== WHI3, Protein WHI3, Saccharomyces cerevisiae [P34761] ==

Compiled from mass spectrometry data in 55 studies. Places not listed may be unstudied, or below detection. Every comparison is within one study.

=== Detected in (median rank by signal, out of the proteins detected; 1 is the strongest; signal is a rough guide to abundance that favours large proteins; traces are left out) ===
cultured cells  #1900 of 3700 (48 studies, middle half 1600 to 2100)

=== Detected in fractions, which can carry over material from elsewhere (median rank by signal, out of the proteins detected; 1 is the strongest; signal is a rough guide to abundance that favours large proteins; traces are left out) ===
cultured cells, chromatin  #1400 of 4600 (1 study)

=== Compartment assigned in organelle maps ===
cytosol  yeast cells

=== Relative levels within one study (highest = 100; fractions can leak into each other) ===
fractions of cultured cells: 30 kDa filter retentate 100, 100 kDa filter retentate 31, 50 kDa filter retentate 25

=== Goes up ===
nitrogen limitation (C/N 30) vs carbon limitation [Saccharomyces cerevisiae chemostat cultures at dilution rate 0.2 per hour]: 1.7x (n=2)
nitrogen limitation (C/N 50) vs carbon limitation [Saccharomyces cerevisiae chemostat cultures at dilution rate 0.2 per hour]: 2x (n=2)
nitrogen limitation (C/N 115) vs carbon limitation [Saccharomyces cerevisiae chemostat cultures at dilution rate 0.2 per hour]: 2.1x (n=2)
Hsf1 depletion with Msn2/Msn4 deletion vs wild type, at 37 °C for 60 min [Saccharomyces cerevisiae cells]: 5.6x (n=3)
42 °C for 30 min vs 25 °C, control strain [Saccharomyces cerevisiae anchor-away strain cells]: 2.2x (n=3)
42 °C for 30 min vs 25 °C, Hsf1-depleted Msn2/4-deleted cells [Saccharomyces cerevisiae anchor-away strain cells]: 1.5x (n=3)
Hsf1 depletion with Msn2/Msn4 deletion vs control strain, at 37 °C for 30 min [Saccharomyces cerevisiae anchor-away strain cells]: 1.8x (n=3)

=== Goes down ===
46 °C for 10 min vs 25 °C [soluble fraction of Saccharomyces cerevisiae cultures]: quantified only in 25 °C (n=3)
42 °C for 60 min vs 25 °C, wild type [Saccharomyces cerevisiae cells]: 3.4x (n=3)
desiccated and rehydrated soluble fraction vs total lysate [clarified lysate of Saccharomyces cerevisiae BY4742 cells from log-phase culture]: 2x (n=3)

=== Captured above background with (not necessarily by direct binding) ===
Dhh1-TAP pull-down vs total extract [TAP-tag purifications from Saccharomyces cerevisiae cells vs total protein extract of Saccharomyces cerevisiae cells]: quantified only in Dhh1 pull-down (n=3)
Lsm7-TAP pull-down vs total extract [TAP-tag purifications from Saccharomyces cerevisiae cells vs total protein extract of Saccharomyces cerevisiae cells]: quantified only in Lsm7 pull-down (n=3)

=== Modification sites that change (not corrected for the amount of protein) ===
S225 phosphorylation (P34761): nitrogen starvation vs exponential growth, wild type [Saccharomyces cerevisiae wild-type cells grown in synthetic dextrose complete medium]: 1.5x higher (n=6)
S225 phosphorylation (P34761): starvation vs exponential growth [Saccharomyces cerevisiae BY4741 cells]: 2.9x lower (n=2)
S228 phosphorylation (P34761): nitrogen starvation vs exponential growth, wild type [Saccharomyces cerevisiae wild-type cells grown in synthetic dextrose complete medium]: 1.8x lower (n=6)
S36 phosphorylation (P34761): 8 days of starvation vs exponential growth, both untreated [Saccharomyces cerevisiae cells grown in SD medium]: 6.8x higher (n=3)
S36 phosphorylation (P34761): nitrogen starvation vs exponential growth, wild type [Saccharomyces cerevisiae wild-type cells grown in synthetic dextrose complete medium]: 4.2x lower (n=6)
S36 phosphorylation (P34761): starvation vs exponential growth [Saccharomyces cerevisiae BY4741 cells]: 10x higher (n=2)
S491 phosphorylation (P34761): nitrogen starvation vs exponential growth, wild type [Saccharomyces cerevisiae wild-type cells grown in synthetic dextrose complete medium]: 4.9x higher (n=6)
S494 phosphorylation (P34761): nitrogen starvation vs exponential growth, wild type [Saccharomyces cerevisiae wild-type cells grown in synthetic dextrose complete medium]: 3.3x higher (n=6)
T479 phosphorylation (P34761): nitrogen starvation vs exponential growth, wild type [Saccharomyces cerevisiae wild-type cells grown in synthetic dextrose complete medium]: 2.3x lower (n=6)
T479 phosphorylation (P34761): starvation vs exponential growth [Saccharomyces cerevisiae BY4741 cells]: 6x lower (n=2)